# N-Arachidonoyl alanine

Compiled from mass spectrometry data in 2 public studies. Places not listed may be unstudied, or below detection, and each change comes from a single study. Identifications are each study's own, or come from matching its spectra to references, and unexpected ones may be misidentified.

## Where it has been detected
- feces (Homo sapiens) | 1 study
- small intestine contents (Mus musculus) | 1 study
- small intestine contents (Mus musculus with Eggerthella lenta) | 1 study

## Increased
- colorectal adenoma vs healthy controls, in human feces: 2.5-fold (n=30)
- colorectal cancer vs healthy controls, in human feces: 2.3-fold (n=30)